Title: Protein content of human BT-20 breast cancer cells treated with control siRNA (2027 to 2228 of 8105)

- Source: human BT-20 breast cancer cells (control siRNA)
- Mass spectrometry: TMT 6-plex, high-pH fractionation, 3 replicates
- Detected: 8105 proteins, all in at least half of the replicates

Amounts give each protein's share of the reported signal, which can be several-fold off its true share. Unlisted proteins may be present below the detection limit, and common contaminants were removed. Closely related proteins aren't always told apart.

GTPase NRas (NRAS): 120 ppm; Zinc transporter SLC39A7 (SLC39A7): 120 ppm; Nucleolar protein 8 (NOL8): 120 ppm; Ras-related protein Rab-43 (RAB43): 120 ppm; Periphilin-1 (PPHLN1): 120 ppm; DCN1-like protein 1 (DCUN1D1): 120 ppm; N-alpha-acetyltransferase 50 (NAA50): 120 ppm; Peptidyl-prolyl cis-trans isomerase E (PPIE): 120 ppm; Splicing factor U2AF 35 kDa subunit (U2AF1): 120 ppm; Phospholipid-transporting ATPase IF (ATP11B): 120 ppm; Protein KRI1 homolog (KRI1): 120 ppm; Large ribosomal subunit protein mL64 (GADD45GIP1): 120 ppm.
ATP-dependent RNA helicase DDX24 (DDX24): 120 ppm; THO complex subunit 7 (THOC7): 120 ppm; RNA-binding protein 6 (RBM6): 120 ppm; Protein AATF (AATF): 120 ppm; COP9 signalosome complex subunit 6 (COPS6): 120 ppm; DNA polymerase (POLD1): 120 ppm; Exocyst complex component 8 (EXOC8): 120 ppm; Zyxin (ZYX): 120 ppm; Serine/threonine-protein kinase PLK1 (PLK1): 120 ppm; Protein virilizer homolog (VIRMA): 120 ppm; Dolichyl-phosphate beta-glucosyltransferase (ALG5): 120 ppm; Integrin alpha-3 (ITGA3): 120 ppm.
Splicing factor 3A subunit 2 (SF3A2): 120 ppm; NADH dehydrogenase [ubiquinone] flavoprotein 1, mitochondrial (NDUFV1): 120 ppm; Tyrosine--tRNA ligase, mitochondrial (YARS2): 120 ppm; Exocyst complex component 2 (EXOC2): 120 ppm; Centrosome-associated protein 350 (CEP350): 120 ppm; MICAL-like protein 2 (MICALL2): 120 ppm; Nardilysin (NRD1): 120 ppm; 45 kDa calcium-binding protein (SDF4): 120 ppm; U5 small nuclear ribonucleoprotein 40 kDa protein (SNRNP40): 120 ppm; Carboxypeptidase (CTSA): 120 ppm; Adenosine 5'-monophosphoramidase HINT1 (HINT1): 120 ppm; Epithelial discoidin domain-containing receptor 1 (DDR1): 120 ppm.
WD repeat-containing protein 18 (WDR18): 120 ppm; Sodium/potassium-transporting ATPase subunit beta-1 (ATP1B1): 120 ppm; GDP-fucose protein O-fucosyltransferase 1 (POFUT1): 120 ppm; Protein transport protein Sec24D (SEC24D): 120 ppm; Large ribosomal subunit protein uL24m (MRPL24): 120 ppm; Tyrosine-protein kinase JAK1 (JAK1): 120 ppm; Myotubularin-related protein 12 (MTMR12): 120 ppm; Carboxypeptidase A4 (CPA4): 120 ppm; Coatomer subunit epsilon (COPE): 120 ppm; Replication factor C subunit 2 (RFC2): 120 ppm; Multidrug resistance-associated protein 1 (ABCC1): 120 ppm; Ras-related protein Rap-1A (RAP1A): 120 ppm.
Nucleoporin SEH1 (SEH1L): 120 ppm; Nuclear valosin-containing protein-like (NVL): 120 ppm; Retinol dehydrogenase 11 (RDH11): 120 ppm; PALM2-AKAP2 fusion protein (PALM2AKAP2): 120 ppm; Chromatin target of PRMT1 protein (CHTOP): 120 ppm; SH3 and PX domain-containing protein 2B (SH3PXD2B): 120 ppm; 28S ribosomal protein S7, mitochondrial (MRPS7): 120 ppm; RNA polymerase II-associated protein 3 (RPAP3): 120 ppm; Zinc finger protein 512B (ZNF512B): 120 ppm; Outer kinetochore KNL1 complex subunit KNL1 (KNL1): 120 ppm; Zinc finger CCHC domain-containing protein 8 (ZCCHC8): 120 ppm; A-kinase anchor protein 8 (AKAP8): 120 ppm.
Selenocysteine-specific elongation factor (EEFSEC): 120 ppm; Leucyl-cystinyl aminopeptidase (LNPEP): 120 ppm; CSNK2A1 protein (CSNK2A1): 120 ppm; Glutamyl-tRNA(Gln) amidotransferase subunit A, mitochondrial (QRSL1): 120 ppm; U3 small nucleolar RNA-associated protein 6 homolog (UTP6): 120 ppm; FAST kinase domain-containing protein 5, mitochondrial (FASTKD5): 120 ppm; S-methyl-5'-thioadenosine phosphorylase (MTAP): 120 ppm; Protein PALS1 (PALS1): 120 ppm; RalA-binding protein 1 (RALBP1): 120 ppm; Deoxynucleotidyltransferase terminal-interacting protein 2 (DNTTIP2): 120 ppm; Serum response factor-binding protein 1 (SRFBP1): 120 ppm; Retinoic acid-induced protein 1 (RAI1): 120 ppm.
Adenylosuccinate synthetase isozyme 2 (ADSS2): 120 ppm; Elongin-A (ELOA): 110 ppm; Membrane cofactor protein (CD46): 110 ppm; Pachytene checkpoint protein 2 homolog (TRIP13): 110 ppm; Proteasome subunit alpha type-2 (PSMA2): 110 ppm; Small ribosomal subunit protein mS25 (MRPS25): 110 ppm; Histone acetyltransferase p300 (EP300): 110 ppm; KRR1 small subunit processome component homolog (KRR1): 110 ppm; Scaffold protein ILK (ILK): 110 ppm; Serine/arginine-rich splicing factor 2 (SRSF2): 110 ppm; Phosphoacetylglucosamine mutase (PGM3): 110 ppm; NADH dehydrogenase [ubiquinone] iron-sulfur protein 2, mitochondrial (NDUFS2): 110 ppm.
Serine/threonine-protein kinase D2 (PRKD2): 110 ppm; Large ribosomal subunit protein uL29m (MRPL47): 110 ppm; Splicing factor 1 (SF1): 110 ppm; RNA polymerase-associated protein LEO1 (LEO1): 110 ppm; Negative elongation factor A (NELFA): 110 ppm; Volume-regulated anion channel subunit LRRC8E (LRRC8E): 110 ppm; Ribosomal protein S6 kinase alpha-3 (RPS6KA3): 110 ppm; Histone-lysine N-methyltransferase NSD2 (NSD2): 110 ppm; Large ribosomal subunit protein bL19m (MRPL19): 110 ppm; Interferon regulatory factor 2-binding protein 1 (IRF2BP1): 110 ppm; Vacuolar protein sorting-associated protein 29 (VPS29): 110 ppm; Small ribosomal subunit protein uS2m (MRPS2): 110 ppm.
Paxillin (PXN): 110 ppm; Cadherin-5 (CDH5): 110 ppm; Tumor protein D53 (TPD52L1): 110 ppm; Ribonucleoprotein PTB-binding 1 (RAVER1): 110 ppm; Inner nuclear membrane protein Man1 (LEMD3): 110 ppm; DNA methyltransferase 1-associated protein 1 (DMAP1): 110 ppm; Cellular tumor antigen p53 (TP53): 110 ppm; Peroxidasin homolog (PXDN): 110 ppm; V-type proton ATPase subunit B, brain isoform (ATP6V1B2): 110 ppm; SHC SH2 domain-binding protein 1 (SHCBP1): 110 ppm; Signal peptidase complex subunit 2 (SPCS2): 110 ppm; Golgi resident protein GCP60 (ACBD3): 110 ppm.
General transcription factor IIF subunit 2 (GTF2F2): 110 ppm; Serine/arginine-rich splicing factor 9 (SRSF9): 110 ppm; Histone H1.1 (H1-1): 110 ppm; Zinc finger protein ZPR1 (ZPR1): 110 ppm; General transcription factor 3C polypeptide 3 (GTF3C3): 110 ppm; Lysocardiolipin acyltransferase 1 (LCLAT1): 110 ppm; Transcription factor 20 (TCF20): 110 ppm; Neudesin (NENF): 110 ppm; GDP-fucose protein O-fucosyltransferase 2 (POFUT2): 110 ppm; Proline-, glutamic acid- and leucine-rich protein 1 (PELP1): 110 ppm; Neutral amino acid transporter B(0) (SLC1A5): 110 ppm; Fibronectin (FN1): 110 ppm.
DNA repair protein XRCC1 (XRCC1): 110 ppm; Peroxiredoxin-like 2A (PRXL2A): 110 ppm; Anamorsin (CIAPIN1): 110 ppm; Probable E3 ubiquitin-protein ligase IRF2BPL (IRF2BPL): 110 ppm; Ubiquitin carboxyl-terminal hydrolase 34 (USP34): 110 ppm; Squalene synthase (FDFT1): 110 ppm; 5'-nucleotidase domain-containing protein 1 (NT5DC1): 110 ppm; InaD-like protein (PATJ): 110 ppm; E3 ubiquitin-protein transferase MAEA (MAEA): 110 ppm; Methylmalonate-semialdehyde/malonate-semialdehyde dehydrogenase [acylating], mitochondrial (ALDH6A1): 110 ppm; ATP-dependent DNA helicase DDX31 (DDX31): 110 ppm; Large neutral amino acids transporter small subunit 1 (SLC7A5): 110 ppm.
Gamma-aminobutyric acid receptor-associated protein-like 2 (GABARAPL2): 110 ppm; Brefeldin A-inhibited guanine nucleotide-exchange protein 1 (ARFGEF1): 110 ppm; Heterogeneous nuclear ribonucleoprotein L-like (HNRPLL): 110 ppm; Tripartite motif-containing protein 26 (TRIM26): 110 ppm; Protein disulfide-isomerase TMX3 (TMX3): 110 ppm; Pleckstrin homology-like domain family B member 2 (PHLDB2): 110 ppm; Mediator of RNA polymerase II transcription subunit 1 (MED1): 110 ppm; Merlin (NF2): 110 ppm; Ubiquitin carboxyl-terminal hydrolase 11 (USP11): 110 ppm; Aldo-keto reductase family 1 member C3 (AKR1C3): 110 ppm; Elongin-C (ELOC): 110 ppm; Ubiquitin-associated protein 2 (UBAP2): 110 ppm.
Protein O-mannosyl-transferase TMTC3 (TMTC3): 110 ppm; Cirhin (CIRH1A): 110 ppm; Cleavage and polyadenylation specificity factor subunit 6 (CPSF6): 110 ppm; Dedicator of cytokinesis protein 9 (DOCK9): 110 ppm; Protein kinase C and casein kinase substrate in neurons protein 3 (PACSIN3): 110 ppm; Probable ATP-dependent RNA helicase DDX20 (DDX20): 110 ppm; Autophagy-related protein 16-1 (ATG16L1): 110 ppm; AF4/FMR2 family member 4 (AFF4): 110 ppm; FAS-associated factor 1 (FAF1): 110 ppm; Superkiller complex protein 2 (SKIC2): 110 ppm; Zinc finger FYVE domain-containing protein 16 (ZFYVE16): 110 ppm; Misshapen-like kinase 1 (MINK1): 110 ppm.
Receptor tyrosine-protein kinase erbB-2 (ERBB2): 110 ppm; 6-phosphogluconolactonase (PGLS): 110 ppm; Septin-8 (SEPTIN8): 110 ppm; Ribose-phosphate pyrophosphokinase 1 (PRPS1): 110 ppm; Ubiquitin-associated and SH3 domain-containing protein B (UBASH3B): 110 ppm; 2-oxoisovalerate dehydrogenase subunit alpha (F5H5P2): 110 ppm; [F-actin]-monooxygenase MICAL3 (MICAL3): 110 ppm; Drebrin (DBN1): 110 ppm; Mitochondrial inner membrane m-AAA protease component paraplegin (SPG7): 110 ppm; Malonate--CoA ligase ACSF3, mitochondrial (ACSF3): 110 ppm; Golgi SNAP receptor complex member 1 (GOSR1): 110 ppm; Alpha-endosulfine (ENSA): 110 ppm.
Endoribonuclease LACTB2 (LACTB2): 110 ppm; PEST proteolytic signal-containing nuclear protein (PCNP): 110 ppm; Synaptojanin-1 (SYNJ1): 110 ppm; NEDD4-like E3 ubiquitin-protein ligase WWP2 (WWP2): 110 ppm; Large ribosomal subunit protein bL12m (MRPL12): 110 ppm; Carboxypeptidase D (CPD): 110 ppm; E3 ubiquitin-protein ligase RNF114 (RNF114): 110 ppm; Bystin (BYSL): 110 ppm; 5-aminolevulinate synthase, non-specific, mitochondrial (ALAS1): 110 ppm; ATP-binding cassette sub-family D member 1 (ABCD1): 110 ppm; Histidine--tRNA ligase, mitochondrial (HARS2): 110 ppm; Small ribosomal subunit protein uS15m (MRPS15): 110 ppm.
2'-5'-oligoadenylate synthase 3 (OAS3): 110 ppm; Armadillo repeat-containing protein 8 (ARMC8): 110 ppm; Protein ATP5J2-PTCD1 (ATP5J2-PTCD1): 110 ppm; NADPH:adrenodoxin oxidoreductase, mitochondrial (FDXR): 110 ppm; Proteasome subunit beta type-6 (PSMB6): 110 ppm; HCG2044781 (PEDS1-UBE2V1): 110 ppm; Ankyrin repeat and LEM domain-containing protein 2 (ANKLE2): 110 ppm; Xaa-Pro aminopeptidase 1 (XPNPEP1): 110 ppm; Developmentally-regulated GTP-binding protein 2 (DRG2): 110 ppm; Conserved oligomeric Golgi complex subunit 2 (COG2): 110 ppm; Mitochondrial import inner membrane translocase subunit TIM50 (TIMM50): 110 ppm; Amyloid beta precursor like protein 2 (APLP2): 110 ppm.
Protein MIX23 (MIX23): 110 ppm; Secretory carrier-associated membrane protein 3 (SCAMP3): 110 ppm; Metastasis-associated protein MTA1 (MTA1): 110 ppm; Tubulin-specific chaperone E (TBCE): 110 ppm; EH domain-binding protein 1 (EHBP1): 110 ppm; N(G),N(G)-dimethylarginine dimethylaminohydrolase 1 (DDAH1): 110 ppm; 60S ribosomal protein L18 (RPL18): 110 ppm; ATP-dependent RNA helicase DHX29 (DHX29): 110 ppm; V-type proton ATPase subunit E 1 (ATP6V1E1): 110 ppm; DnaJ homolog subfamily C member 2 (DNAJC2): 110 ppm.